# Sus scrofa RNASE1 – Ribonuclease pancreatic

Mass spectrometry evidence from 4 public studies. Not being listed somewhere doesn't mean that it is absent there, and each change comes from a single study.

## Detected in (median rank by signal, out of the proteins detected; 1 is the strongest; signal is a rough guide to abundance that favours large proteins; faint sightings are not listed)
cerebrospinal fluid [no. 86 of 740 (1 study)]
pancreas [no. 720 of 6500 (2 studies, 69 to 1400)]
anterior pituitary cells [no. 4200 of 6400 (1 study)]